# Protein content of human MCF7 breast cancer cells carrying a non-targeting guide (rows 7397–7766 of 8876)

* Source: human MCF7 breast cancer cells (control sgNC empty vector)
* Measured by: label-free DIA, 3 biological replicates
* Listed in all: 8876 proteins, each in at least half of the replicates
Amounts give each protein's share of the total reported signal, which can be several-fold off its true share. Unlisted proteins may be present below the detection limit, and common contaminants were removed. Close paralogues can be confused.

* Lysine-specific demethylase 4B (KDM4B) | 5.1 ppm
* Ataxin-7-like protein 2 (ATXN7L2) | 5.1 ppm
* Cytochrome P450 2U1 (CYP2U1) | 5.1 ppm
* phosphopyruvate hydratase (EDARADD) | 5.1 ppm
* Pleckstrin homology domain-containing family A member 3 (PLEKHA3) | 5.1 ppm
* Amyloid-beta A4 precursor protein-binding family A member 3 (APBA3) | 5.1 ppm
* Sarcosine dehydrogenase, mitochondrial (SARDH) | 5.1 ppm
* Abnormal spindle-like microcephaly-associated protein (ASPM) | 5.1 ppm
* Cysteine sulfinic acid decarboxylase (CSAD) | 5.1 ppm
* Flap endonuclease GEN homolog 1 (GEN1) | 5.1 ppm
* Double C2-like domain-containing protein alpha (DOC2A) | 5.1 ppm
* Phosphoinositide 3-kinase adapter protein 1 (PIK3AP1) | 5.1 ppm
* Serine protease HTRA1 (HTRA1) | 5 ppm
* Tubulin polymerization-promoting protein family member 3 (TPPP3) | 5 ppm
* Serine/threonine-protein kinase BRSK2 (BRSK2) | 5 ppm
* Adenylate cyclase type 9 (ADCY9) | 5 ppm
* Spindle and kinetochore-associated protein 2 (SKA2) | 5 ppm
* Protein FAM117B (FAM117B) | 5 ppm
* Dynamin-binding protein (DNMBP) | 5 ppm
* Growth hormone-regulated TBC protein 1 (GRTP1) | 5 ppm
* Sphingosine kinase 2 (SPHK2) | 5 ppm
* Zinc finger protein 282 (ZNF282) | 5 ppm
* N-lysine methyltransferase SMYD2 (SMYD2) | 5 ppm
* Limb region 1 protein homolog (LMBR1) | 5 ppm
* Vasorin (VASN) | 5 ppm
* Zinc finger protein 696 (ZNF696) | 5 ppm
* Denticleless protein homolog (DTL) | 5 ppm
* RELT-like protein 1 (RELL1) | 5 ppm
* Cytoplasmic dynein 2 intermediate chain 1 (DYNC2I1) | 5 ppm
* Phospholipid-transporting ATPase IH (ATP11A) | 5 ppm
* Mitochondrial ubiquitin ligase activator of NFKB 1 (MUL1) | 5 ppm
* Rab11 family-interacting protein 4 (RAB11FIP4) | 5 ppm
* TBC1 domain family member 8 (TBC1D8) | 5 ppm
* E3 SUMO-protein ligase PIAS1 (PIAS1) | 5 ppm
* Rap guanine nucleotide exchange factor 1 (RAPGEF1) | 5 ppm
* PDZ and LIM domain protein 3 (PDLIM3) | 5 ppm
* Separin (ESPL1) | 5 ppm
* Lysine-rich coiled-coil protein 1 (KRCC1) | 4.9 ppm
* Rho GTPase-activating protein 39 (ARHGAP39) | 4.9 ppm
* Zinc finger and BTB domain-containing protein 41 (ZBTB41) | 4.9 ppm
* Molybdopterin synthase catalytic subunit (MOCS2) | 4.9 ppm
* Zinc finger protein 692 (ZNF692) | 4.9 ppm
* RNA polymerase II elongation factor ELL3 (ELL3) | 4.9 ppm
* GATOR1 complex protein NPRL3 (NPRL3) | 4.9 ppm
* PPP2R1A-PPP2R2A-interacting phosphatase regulator 1 (PABIR1) | 4.9 ppm
* Zinc finger protein 646 (ZNF646) | 4.9 ppm
* Small RNA 2'-O-methyltransferase (HENMT1) | 4.9 ppm
* Large ribosomal subunit protein uL14m (MRPL14) | 4.9 ppm
* Palmitoyltransferase ZDHHC4 (ZDHHC4) | 4.9 ppm
* Pericentrin (PCNT) | 4.9 ppm
* GTP cyclohydrolase 1 (GCH1) | 4.9 ppm
* Lactadherin (MFGE8) | 4.9 ppm
* Sodium/hydrogen exchanger 6 (SLC9A6) | 4.9 ppm
* MHC class I polypeptide-related sequence A (MICA) | 4.9 ppm
* Zinc finger protein 446 (ZNF446) | 4.9 ppm
* E3 ubiquitin-protein ligase KCMF1 (KCMF1) | 4.9 ppm
* Ras-related protein Rab-26 (RAB26) | 4.9 ppm
* EKC/KEOPS complex subunit GON7 (GON7) | 4.9 ppm
* Tyrosine-protein kinase Tec (TEC) | 4.9 ppm
* Rho GTPase-activating protein 21 (ARHGAP21) | 4.9 ppm
* Chromosome 22 open reading frame 13, isoform CRA_c (C22orf13) | 4.9 ppm
* M-phase inducer phosphatase 2 (CDC25B) | 4.9 ppm
* C10orf12 protein (C10orf12) | 4.9 ppm
* 1-phosphatidylinositol 4,5-bisphosphate phosphodiesterase beta-1 (PLCB1) | 4.9 ppm
* Zinc finger protein 2 (ZNF2) | 4.9 ppm
* Intraflagellar transport protein 172 homolog (IFT172) | 4.9 ppm
* Sodium- and chloride-dependent creatine transporter 1 (SLC6A8) | 4.9 ppm
* Cyclin-Q (CCNQ) | 4.9 ppm
* Ski oncogene (SKI) | 4.9 ppm
* Calcium homeostasis modulator protein 2 (CALHM2) | 4.9 ppm
* CXXC-type zinc finger protein 5 (CXXC5) | 4.9 ppm
* tRNA (carboxymethyluridine(34)-5-O)-methyltransferase ALKBH8 (ALKBH8) | 4.8 ppm
* ATP-binding cassette sub-family C member 2 (ABCC2) | 4.8 ppm
* Serine/threonine-protein kinase Nek3 (NEK3) | 4.8 ppm
* Tsukushi (TSKU) | 4.8 ppm
* Butyrophilin subfamily 2 member A1 (BTN2A1) | 4.8 ppm
* Tensin-1 (TNS1) | 4.8 ppm
* Nuclear receptor-binding factor 2 (NRBF2) | 4.8 ppm
* TBC1 domain family member 2A (TBC1D2) | 4.8 ppm
* Ras-related protein Rab-28 (RAB28) | 4.8 ppm
* FYVE, RhoGEF and PH domain-containing protein 6 (FGD6) | 4.8 ppm
* DENN domain-containing protein 1A (DENND1A) | 4.8 ppm
* Suppressor APC domain-containing protein 2 (SAPCD2) | 4.8 ppm
* D-aminoacyl-tRNA deacylase 2 (DTD2) | 4.8 ppm
* Transcription factor Sp2 (SP2) | 4.8 ppm
* Ankyrin repeat domain-containing protein 22 (ANKRD22) | 4.8 ppm
* Prostate tumor-overexpressed gene 1 protein (PTOV1) | 4.8 ppm
* Arf-GAP with Rho-GAP domain, ANK repeat and PH domain-containing protein 2 (ARAP2) | 4.8 ppm
* Intraflagellar transport protein 57 homolog (IFT57) | 4.8 ppm
* Fucose-1-phosphate guanylyltransferase (FPGT) | 4.8 ppm
* PAXIP1-associated glutamate-rich protein 1 (PAGR1) | 4.8 ppm
* Fanconi anemia group G protein (FANCG) | 4.8 ppm
* MRN complex-interacting protein (MRNIP) | 4.8 ppm
* Tripeptidyl-peptidase 1 (TPP1) | 4.8 ppm
* Glypican-4 (GPC4) | 4.8 ppm
* Serine/threonine-protein kinase WNK2 (WNK2) | 4.8 ppm
* Stonin-1 (STON1) | 4.8 ppm
* THAP domain-containing protein 7 (THAP7) | 4.8 ppm
* Sentrin-specific protease 7 (SENP7) | 4.8 ppm
* Telomerase protein component 1 (TEP1) | 4.8 ppm
* ZZ-type zinc finger-containing protein 3 (ZZZ3) | 4.8 ppm
* CST complex subunit TEN1 (TEN1) | 4.7 ppm
* Aprataxin and PNK-like factor (APLF) | 4.7 ppm
* Perilipin-5 (PLIN5) | 4.7 ppm
* Zinc finger protein 410 (ZNF410) | 4.7 ppm
* Mitogen-activated protein kinase kinase kinase 5 (MAP3K5) | 4.7 ppm
* E3 SUMO-protein ligase PIAS3 (PIAS3) | 4.7 ppm
* Cell division cycle-associated protein 2 (CDCA2) | 4.7 ppm
* Protein FAM193B (FAM193B) | 4.7 ppm
* Metalloreductase STEAP4 (STEAP4) | 4.7 ppm
* Protocadherin beta-3 (PCDHB3) | 4.7 ppm
* Rho guanine nucleotide exchange factor 6 (ARHGEF6) | 4.7 ppm
* Forkhead box protein J2 (FOXJ2) | 4.7 ppm
* Segment polarity protein dishevelled homolog DVL-3 (DVL3) | 4.7 ppm
* Helicase ARIP4 (RAD54L2) | 4.7 ppm
* MAP kinase-activated protein kinase 5 (MAPKAPK5) | 4.7 ppm
* Lipoyl synthase, mitochondrial (LIAS) | 4.7 ppm
* Tetratricopeptide repeat protein 7A (TTC7A) | 4.7 ppm
* Coxsackievirus and adenovirus receptor (CXADR) | 4.7 ppm
* Meteorin (METRN) | 4.7 ppm
* ADP-ribosylation factor-like protein 13B (ARL13B) | 4.7 ppm
* Transmembrane protein 184B (TMEM184B) | 4.7 ppm
* N-lysine methyltransferase SETD6 (SETD6) | 4.7 ppm
* Rho-related BTB domain-containing protein 3 (RHOBTB3) | 4.6 ppm
* Peroxisome proliferator-activated receptor gamma coactivator 1-beta (PPARGC1B) | 4.6 ppm
* Hydroxyacylglutathione hydrolase-like protein (HAGHL) | 4.6 ppm
* Homer protein homolog 3 (HOMER3) | 4.6 ppm
* Transcriptional enhancer factor TEF-3 (TEAD4) | 4.6 ppm
* Melanoma-associated antigen 4 (MAGEA4) | 4.6 ppm
* Breast carcinoma-amplified sequence 4 (BCAS4) | 4.6 ppm
* Ecto-NOX disulfide-thiol exchanger 1 (ENOX1) | 4.6 ppm
* Serine hydrolase-like protein 2 (SERHL2) | 4.6 ppm
* Pre-mRNA-splicing factor CWC25 homolog (CWC25) | 4.6 ppm
* Carboxylesterase 3 (CES3) | 4.6 ppm
* Calcium/calmodulin-dependent protein kinase kinase 1 (CAMKK1) | 4.6 ppm
* Kinase suppressor of Ras 1 (KSR1) | 4.6 ppm
* Dedicator of cytokinesis protein 11 (DOCK11) | 4.6 ppm
* Calsyntenin-3 (CLSTN3) | 4.6 ppm
* Zinc finger protein 623 (ZNF623) | 4.6 ppm
* Choline/ethanolamine kinase (CHKB) | 4.6 ppm
* Caspase-2 (CASP2) | 4.6 ppm
* Cell division control protein 6 homolog (CDC6) | 4.6 ppm
* Multiple coagulation factor deficiency protein 2 (MCFD2) | 4.6 ppm
* C-myc promoter-binding protein (DENND4A) | 4.6 ppm
* Polypeptide N-acetylgalactosaminyltransferase 16 (GALNT16) | 4.6 ppm
* PRELI domain-containing protein 1, mitochondrial (PRELID1) | 4.6 ppm
* Integrin alpha-6 (ITGA6) | 4.6 ppm
* Solute carrier family 53 member 1 (XPR1) | 4.6 ppm
* Kelch domain-containing protein 10 (KLHDC10) | 4.6 ppm
* Protein C-mannosyl-transferase DPY19L3 (DPY19L3) | 4.6 ppm
* Peroxisomal membrane protein 11A (PEX11A) | 4.6 ppm
* Centrosomal protein of 63 kDa (CEP63) | 4.5 ppm
* Ras association domain-containing protein 8 (RASSF8) | 4.5 ppm
* Beta-1-syntrophin (SNTB1) | 4.5 ppm
* Non-receptor tyrosine-protein kinase TYK2 (TYK2) | 4.5 ppm
* Cyclin-dependent kinase 19 (CDK19) | 4.5 ppm
* BTB/POZ domain-containing protein KCTD21 (KCTD21) | 4.5 ppm
* Kalirin (KALRN) | 4.5 ppm
* CASP8-associated protein 2 (CASP8AP2) | 4.5 ppm
* Carbonic anhydrase 9 (CA9) | 4.5 ppm
* Lysine-specific demethylase 2B (KDM2B) | 4.5 ppm
* Cryptochrome-1 (CRY1) | 4.5 ppm
* Homeobox protein SIX5 (SIX5) | 4.5 ppm
* Septin-6 (SEPTIN6) | 4.5 ppm
* ATP-binding cassette sub-family A member 13 (ABCA13) | 4.5 ppm
* S-phase kinase-associated protein 2 (SKP2) | 4.5 ppm
* F-BAR domain only protein 1 (FCHO1) | 4.5 ppm
* Leucine-rich repeat-containing protein 42 (LRRC42) | 4.5 ppm
* POC1 centriolar protein homolog B (POC1B) | 4.5 ppm
* von Hippel-Lindau disease tumor suppressor (VHL) | 4.5 ppm
* Calmodulin-lysine N-methyltransferase (CAMKMT) | 4.5 ppm
* Katanin-interacting protein (KATNIP) | 4.5 ppm
* Beta-1,4 N-acetylgalactosaminyltransferase 1 (B4GALNT1) | 4.5 ppm
* Protein O-mannosyl-transferase TMTC2 (TMTC2) | 4.5 ppm
* Zinc finger protein 799 (ZNF799) | 4.5 ppm
* Elongator complex protein 5 (ELP5) | 4.5 ppm
* Phosphatidylinositol N-acetylglucosaminyltransferase subunit H (PIGH) | 4.5 ppm
* V-type proton ATPase subunit D (ATP6V1D) | 4.5 ppm
* TRAF-interacting protein with FHA domain-containing protein A (TIFA) | 4.5 ppm
* cDNA FLJ55494, highly similar to ATP-binding cassette sub-family D member 4 (B7Z4V6) | 4.5 ppm
* WD repeat-containing protein 53 (WDR53) | 4.5 ppm
* Zinc finger protein 12 (ZNF12) | 4.5 ppm
* Cell division cycle 7-related protein kinase (CDC7) | 4.5 ppm
* [Pyruvate dehydrogenase [acetyl-transferring]]-phosphatase 2, mitochondrial (PDP2) | 4.5 ppm
* Rhophilin-1 (RHPN1) | 4.5 ppm
* Selenocysteine insertion sequence-binding protein 2-like (SECISBP2L) | 4.5 ppm
* SH3 domain-binding protein 2 (SH3BP2) | 4.5 ppm
* Histone deacetylase 8 (HDAC8) | 4.4 ppm
* Alpha/beta hydrolase domain-containing protein 17A (ABHD17A) | 4.4 ppm
* Vitamin D3 receptor (VDR) | 4.4 ppm
* Muscleblind-like protein 3 (MBNL3) | 4.4 ppm
* BTB/POZ domain-containing adapter for CUL3-mediated RhoA degradation protein 1 (KCTD13) | 4.4 ppm
* Peroxidasin homolog (PXDN) | 4.4 ppm
* Zinc finger protein 362 (ZNF362) | 4.4 ppm
* WD repeat-containing protein 76 (WDR76) | 4.4 ppm
* AP-5 complex subunit zeta-1 (AP5Z1) | 4.4 ppm
* Zinc finger HIT domain-containing protein 1 (ZNHIT1) | 4.4 ppm
* Protein DBF4 homolog A (DBF4) | 4.4 ppm
* BTB/POZ domain-containing adapter for CUL3-mediated RhoA degradation protein 2 (TNFAIP1) | 4.4 ppm
* Zinc finger protein 703 (ZNF703) | 4.4 ppm
* Meckelin (TMEM67) | 4.4 ppm
* F-box DNA helicase 1 (FBH1) | 4.4 ppm
* Zinc finger CCCH domain-containing protein 3 (ZC3H3) | 4.4 ppm
* GTP-binding protein GEM (GEM) | 4.4 ppm
* PH domain leucine-rich repeat-containing protein phosphatase 2 (PHLPP2) | 4.4 ppm
* Protein phosphatase 1J (PPM1J) | 4.4 ppm
* Pleckstrin homology domain-containing family G member 2 (PLEKHG2) | 4.4 ppm
* BLOC-1-related complex subunit 7 (BORCS7) | 4.4 ppm
* Chromobox protein homolog 7 (CBX7) | 4.4 ppm
* Transmembrane protein 135 (TMEM135) | 4.4 ppm
* Hexosaminidase D (HEXD) | 4.4 ppm
* Serine/threonine-protein phosphatase 2A 65 kDa regulatory subunit A beta isoform (PPP2R1B) | 4.3 ppm
* UBAP1-MVB12-associated (UMA)-domain containing protein 1 (UMAD1) | 4.3 ppm
* TRAF2 and NCK-interacting protein kinase (TNIK) | 4.3 ppm
* Zinc finger and BTB domain-containing protein 44 (ZBTB44) | 4.3 ppm
* N-acetylglucosamine-1-phosphotransferase subunit gamma (GNPTG) | 4.3 ppm
* Kinesin-like protein KIF13A (KIF13A) | 4.3 ppm
* Cell cycle checkpoint control protein RAD9A (RAD9A) | 4.3 ppm
* Zinc finger protein 480 (ZNF480) | 4.3 ppm
* WD repeat-containing protein WRAP73 (WRAP73) | 4.3 ppm
* Zinc finger protein 525 (ZNF525) | 4.3 ppm
* Nuclear factor 1 X-type (NFIX) | 4.3 ppm
* Vacuolar protein sorting-associated protein 54 (VPS54) | 4.3 ppm
* AT-rich interactive domain-containing protein 5B (ARID5B) | 4.3 ppm
* Interleukin-10 receptor subunit beta (IL10RB) | 4.3 ppm
* Uncharacterized protein DKFZp686M05161 (DKFZp686M05161) | 4.3 ppm
* DNA repair and recombination protein RAD54-like (RAD54L) | 4.3 ppm
* Leucine-rich repeat and fibronectin type III domain-containing protein 1 (LRFN1) | 4.3 ppm
* Histone-lysine N-methyltransferase, H3 lysine-79 specific (DOT1L) | 4.3 ppm
* Two pore channel protein 2 (TPCN2) | 4.3 ppm
* P2Y purinoceptor 2 (P2RY2) | 4.3 ppm
* E3 ubiquitin-protein ligase CBL-C (CBLC) | 4.3 ppm
* Single-strand DNA endonuclease ASTE1 (ASTE1) | 4.3 ppm
* MAPK-interacting and spindle-stabilizing protein-like (MAPK1IP1L) | 4.3 ppm
* Apical junction component 1 homolog (AJM1) | 4.3 ppm
* Protein FAM76A (FAM76A) | 4.3 ppm
* Homeodomain-interacting protein kinase 1 (HIPK1) | 4.3 ppm
* Glucosaminyl-phosphatidylinositol-acyltransferase PIGW (PIGW) | 4.3 ppm
* Leucine-rich repeat-containing protein 45 (LRRC45) | 4.3 ppm
* Syntaxin-17 (STX17) | 4.3 ppm
* Consortin (CNST) | 4.3 ppm
* Zinc finger protein 407 (ZNF407) | 4.3 ppm
* KN motif and ankyrin repeat domain-containing protein 1 (KANK1) | 4.3 ppm
* Adhesion G protein-coupled receptor B1 (ADGRB1) | 4.3 ppm
* Rab proteins geranylgeranyltransferase component A 2 (CHML) | 4.2 ppm
* Rho guanine nucleotide exchange factor 17 (ARHGEF17) | 4.2 ppm
* CSDA protein (Q96GD7) | 4.2 ppm
* Mothers against decapentaplegic homolog 3 (SMAD3) | 4.2 ppm
* MORF4 family associated protein 1 like 2 (MRFAP1L2) | 4.2 ppm
* Melanoma-associated antigen H1 (MAGEH1) | 4.2 ppm
* RILP-like protein 2 (RILPL2) | 4.2 ppm
* von Willebrand factor D and EGF domain-containing protein (VWDE) | 4.2 ppm
* cDNA FLJ11173 fis, clone PLACE1007346, highly similar to Tripartite motif-containing protein 16 (B3KMJ2) | 4.2 ppm
* NGFI-A-binding protein 1 (NAB1) | 4.2 ppm
* Nuclear transcription factor Y subunit alpha (NFYA) | 4.2 ppm
* Proteasome subunit beta type-10 (PSMB10) | 4.2 ppm
* 6-pyruvoyl tetrahydrobiopterin synthase (PTS) | 4.2 ppm
* Integral membrane protein GPR180 (GPR180) | 4.2 ppm
* tRNA wybutosine-synthesizing protein 4 (LCMT2) | 4.2 ppm
* Nuclear factor of activated T-cells, cytoplasmic 3 (NFATC3) | 4.2 ppm
* Ribonuclease P protein subunit p14 (RPP14) | 4.2 ppm
* Ubiquitin carboxyl-terminal hydrolase 35 (USP35) | 4.2 ppm
* E3 ubiquitin-protein ligase RNF34 (RNF34) | 4.2 ppm
* Ras GTPase-activating protein 3 (RASA3) | 4.2 ppm
* E3 ubiquitin-protein ligase RNF10 (RNF10) | 4.2 ppm
* Stathmin-3 (STMN3) | 4.2 ppm
* E3 ubiquitin-protein ligase Mdm2 (MDM2) | 4.2 ppm
* Leucine-rich repeats and immunoglobulin-like domains protein 1 (LRIG1) | 4.2 ppm
* Tripartite motif-containing protein 29 (TRIM29) | 4.2 ppm
* Zinc finger protein 518A (ZNF518A) | 4.2 ppm
* S-adenosylmethionine synthase isoform type-1 (MAT1A) | 4.2 ppm
* Runt-related transcription factor 1 (RUNX1) | 4.2 ppm
* Reticulon-3 (RTN3) | 4.2 ppm
* Serine/arginine-rich splicing factor 4 (SRSF4) | 4.2 ppm
* cAMP-dependent protein kinase catalytic subunit beta (PRKACB) | 4.2 ppm
* Retrotransposon Gag-like protein 6 (RTL6) | 4.2 ppm
* M-phase phosphoprotein 9 (MPHOSPH9) | 4.2 ppm
* Zinc finger protein 597 (ZNF597) | 4.2 ppm
* Cytochrome b-c1 complex subunit 7 (B2R4A2) | 4.2 ppm
* Mitogen-activated protein kinase kinase kinase 1 (MAP3K1) | 4.2 ppm
* Tectonin beta-propeller repeat-containing protein 1 (TECPR1) | 4.2 ppm
* Transmembrane protein 120B (TMEM120B) | 4.2 ppm
* Centrosomal P4.1-associated protein (CPAP) | 4.1 ppm
* Mineralization regulator ANKH (ANKH) | 4.1 ppm
* THAP domain-containing protein 6 (THAP6) | 4.1 ppm
* Ankyrin repeat domain-containing protein 30A (ANKRD30A) | 4.1 ppm
* Low-density lipoprotein receptor-related protein 8 (LRP8) | 4.1 ppm
* Differentially expressed in FDCP 8 homolog (DEF8) | 4.1 ppm
* Zinc finger protein 14 (ZNF14) | 4.1 ppm
* Sodium-coupled neutral amino acid transporter 7 (SLC38A7) | 4.1 ppm
* Eomesodermin homolog (EOMES) | 4.1 ppm
* Mucolipin-1 (MCOLN1) | 4.1 ppm
* Carboxyl-terminal PDZ ligand of neuronal nitric oxide synthase protein (NOS1AP) | 4.1 ppm
* Protein fem-1 homolog B (FEM1B) | 4.1 ppm
* Signal-induced proliferation-associated 1-like protein 2 (SIPA1L2) | 4.1 ppm
* Cyclin-T2 (CCNT2) | 4.1 ppm
* E3 ubiquitin-protein ligase Jade-2 (JADE2) | 4.1 ppm
* Kelch-like protein 8 (KLHL8) | 4.1 ppm
* Ankyrin repeat and SOCS box protein 6 (ASB6) | 4.1 ppm
* Cysteine protease ATG4C (ATG4C) | 4.1 ppm
* Uncharacterized protein C1orf50 (C1orf50) | 4.1 ppm
* TBC1 domain family member 16 (TBC1D16) | 4.1 ppm
* tRNA selenocysteine 1-associated protein 1 (TRNAU1AP) | 4.1 ppm
* tRNA (guanine(10)-N(2))-methyltransferase TRMT11 (TRMT11) | 4.1 ppm
* Methionyl-tRNA formyltransferase, mitochondrial (MTFMT) | 4.1 ppm
* Terminal nucleotidyltransferase 4A (TENT4A) | 4.1 ppm
* Family with sequence similarity 193 member A (FAM193A) | 4.1 ppm
* BLOC-3 complex member HPS4 (HPS4) | 4.1 ppm
* Large ribosomal subunit protein eL37 (RPL37) | 4.1 ppm
* Serine palmitoyltransferase small subunit B (SPTSSB) | 4.1 ppm
* EVI5-like protein (EVI5L) | 4.1 ppm
* Probable splicing factor YJU2B (YJU2B) | 4.1 ppm
* 6-phosphofructokinase (B4E162) | 4.1 ppm
* Potassium channel subfamily K member 1 (KCNK1) | 4.1 ppm
* Transmembrane protein 104 (TMEM104) | 4.1 ppm, seen in 2 of 3
* E3 ubiquitin-protein ligase RNF170 (RNF170) | 4.1 ppm
* Rho guanine nucleotide exchange factor 40 (ARHGEF40) | 4.1 ppm
* Charged multivesicular body protein 3 (CHMP3) | 4.1 ppm
* Myb-related protein B (MYBL2) | 4.1 ppm
* ATPase PAAT (PAAT) | 4 ppm
* HLA class I histocompatibility antigen, alpha chain F (HLA-F) | 4 ppm
* Speckle-type POZ protein (SPOP) | 4 ppm
* Sorting nexin-21 (SNX21) | 4 ppm
* Guanine nucleotide exchange protein SMCR8 (SMCR8) | 4 ppm
* N6-Methyl-AMP deaminase (MAPDA) | 4 ppm
* Ubiquitin-conjugating enzyme E2 G2 (UBE2G2) | 4 ppm
* Protrudin (ZFYVE27) | 4 ppm
* Renin receptor (ATP6AP2) | 4 ppm
* Cyclin-dependent kinase 6 (CDK6) | 4 ppm
* Protein mono-ADP-ribosyltransferase PARP16 (PARP16) | 4 ppm
* Adhesion G protein-coupled receptor L1 (ADGRL1) | 4 ppm
* KATNB1-like protein 1 (KATNBL1) | 4 ppm
* Zinc finger protein 689 (ZNF689) | 4 ppm
* Galactoside alpha-(1,2)-fucosyltransferase 1 (FUT1) | 4 ppm
* Zinc finger protein 3 homolog (ZFP3) | 4 ppm
* Fanconi anemia group E protein (FANCE) | 4 ppm
* E3 ubiquitin-protein ligase COP1 (COP1) | 4 ppm
* Protein N-lysine methyltransferase METTL21D (VCPKMT) | 4 ppm
* Phosphoinositide phospholipase C (DKFZp686K101) | 4 ppm
* Tripartite motif-containing protein 2 (TRIM2) | 4 ppm
* Retroelement silencing factor 1 (RESF1) | 4 ppm
* Palmitoyltransferase ZDHHC18 (ZDHHC18) | 4 ppm
* Fibrinogen C domain-containing protein 1 (FIBCD1) | 4 ppm
* Zinc finger protein 527 (ZNF527) | 4 ppm
* Ankyrin repeat and SAM domain-containing protein 3 (ANKS3) | 4 ppm
* Serine/threonine-protein kinase MRCK alpha (CDC42BPA) | 4 ppm
* Ubiquitin carboxyl-terminal hydrolase 1 (USP1) | 4 ppm
* G1/S-specific cyclin-E1 (CCNE1) | 4 ppm
* Serine incorporator 3 (SERINC3) | 4 ppm
* Beta-1,3-galactosyl-O-glycosyl-glycoprotein beta-1,6-N-acetylglucosaminyltransferase (GCNT1) | 4 ppm
* RNA polymerase II elongation factor ELL2 (ELL2) | 4 ppm
* ERO1-like protein beta (ERO1B) | 4 ppm
* Deoxyribonuclease TATDN3 (TATDN3) | 4 ppm
* Zinc finger protein 688 (ZNF688) | 3.9 ppm
* Tribbles homolog 3 (TRIB3) | 3.9 ppm
* Solute carrier organic anion transporter family member 4C1 (SLCO4C1) | 3.9 ppm
* Zinc finger protein 121 (ZNF121) | 3.9 ppm
* Peroxisomal targeting signal 2 receptor (PEX7) | 3.9 ppm
* Nuclear protein MDM1 (MDM1) | 3.9 ppm
* Jerky protein homolog (JRK) | 3.9 ppm
* Zinc finger protein with KRAB and SCAN domains 3 (ZKSCAN3) | 3.9 ppm
* Protein MCM10 homolog (MCM10) | 3.9 ppm
* Arylsulfatase K (ARSK) | 3.9 ppm
* Non-histone chromosomal protein HMG-14 (HMGN1) | 3.9 ppm
* Junctophilin-1 (JPH1) | 3.9 ppm
* Tetratricopeptide repeat protein 39B (TTC39B) | 3.9 ppm
* R3H and coiled-coil domain-containing protein 1 (R3HCC1) | 3.9 ppm
* UPF0688 protein C1orf174 (C1orf174) | 3.9 ppm
* Zinc finger protein 64 (ZFP64) | 3.9 ppm
* Zinc finger protein 816 (ZNF816) | 3.9 ppm